**Sus scrofa DUSP28 – dual specificity phosphatase 28**

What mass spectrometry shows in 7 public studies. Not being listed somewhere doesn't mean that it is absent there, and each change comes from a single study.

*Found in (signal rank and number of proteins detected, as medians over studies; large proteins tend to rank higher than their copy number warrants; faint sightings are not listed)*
* skeletal muscle — rank 730 of 3000 (1 study)
* left ventricle — rank 2000 of 5000 (1 study)
* right ventricle — rank 2200 of 5000 (1 study)
* pancreas — rank 2600 of 6500 (2 studies, 2400 to 2900)
* left atrium — rank 2400 of 5200 (1 study)
* right atrium — rank 2600 of 5200 (1 study)
* longissimus dorsi muscle — rank 2800 of 5100 (1 study)
* heart left ventricle — rank 2400 of 3500 (1 study)
* granulosa cells — rank 2600 of 4300 (1 study)

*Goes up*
* 6 months vs 0 months old, large-body Lijiang pigs [longissimus dorsi muscle of large-body Lijiang pigs]: 1.6-fold (n=3)
* 6 months vs 0 months old, small-body Lijiang pigs [longissimus dorsi muscle of small-body Lijiang pigs]: 1.7-fold (n=3)